LOC100820630 Enoyl reductase (ER) domain-containing protein in Glycine max [I1MQ30]

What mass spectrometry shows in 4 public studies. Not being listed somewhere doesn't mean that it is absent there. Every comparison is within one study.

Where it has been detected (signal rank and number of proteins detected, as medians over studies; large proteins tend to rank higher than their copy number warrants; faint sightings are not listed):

leaf; rank 860 of 7200 (1 study)
alternative protein food; rank 1400 of 4300 (1 study)
seed; rank 1400 of 3500 (1 study)
root; rank 3600 of 5500 (1 study)